== Sus scrofa Zinc finger CCHC domain-containing protein 8 (ZCCHC8) ==

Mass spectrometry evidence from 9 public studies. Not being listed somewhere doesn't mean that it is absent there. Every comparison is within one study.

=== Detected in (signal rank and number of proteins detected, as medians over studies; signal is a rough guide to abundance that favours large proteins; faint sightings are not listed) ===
• pancreatic ductal organoids | #960 of 8300 (1 study)
• endometrium | #1800 of 5100 (1 study)
• granulosa cells | #1700 of 4300 (1 study)
• pancreas | #2800 of 6500 (2 studies, 2600 to 3000)
• lung | #3000 of 6100 (1 study)
• liver | #3000 of 5600 (1 study)
• lung | #2800 of 4600 (1 study)
• anterior pituitary cells | #3300 of 6400 (1 study)